licA – Lichenan-specific phosphotransferase enzyme IIA component in Bacillus subtilis

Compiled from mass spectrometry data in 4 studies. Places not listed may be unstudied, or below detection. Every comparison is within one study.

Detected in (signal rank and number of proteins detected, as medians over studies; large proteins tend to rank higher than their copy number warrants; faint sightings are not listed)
- cultured cells — #410 of 1200 (3 studies, 290 to 780)

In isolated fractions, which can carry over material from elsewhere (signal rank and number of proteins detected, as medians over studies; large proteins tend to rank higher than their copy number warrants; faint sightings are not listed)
- cultured cells, soluble fraction — #300 of 1700 (1 study)

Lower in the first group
- 3% ethanol (60 min) vs untreated, in rsbRA/rsbS stop-codon strain [Bacillus subtilis PY79 cells with stop codons in rsbRA and rsbS and deletion of other stressosome components]: 1.6x (n=3)